Chlorocebus sabaeus Receptor protein-tyrosine kinase (EGFR) [A0A0D9RU37]

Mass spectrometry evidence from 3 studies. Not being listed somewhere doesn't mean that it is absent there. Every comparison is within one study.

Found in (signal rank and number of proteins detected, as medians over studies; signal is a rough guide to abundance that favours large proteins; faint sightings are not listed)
  Vero E6 cells (Chlorocebus sabaeus with Severe acute respiratory syndrome coronavirus 2): #1500 of 5200 (2 studies, 1300 to 1700)
  Vero E6 cells: #2100 of 5100 (2 studies, 1900 to 2400)
  COS-7 cells: #2700 of 7900 (1 study)